MAP3K7CL – MAP3K7 C-terminal like, Sus scrofa

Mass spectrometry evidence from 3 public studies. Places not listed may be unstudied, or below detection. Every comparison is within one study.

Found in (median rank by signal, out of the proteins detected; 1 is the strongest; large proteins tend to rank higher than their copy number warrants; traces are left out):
skeletal muscle — no. 400 of 780 (1 study)
skeletal muscle — no. 1400 of 3000 (1 study)
longissimus dorsi muscle — no. 2000 of 5100 (1 study)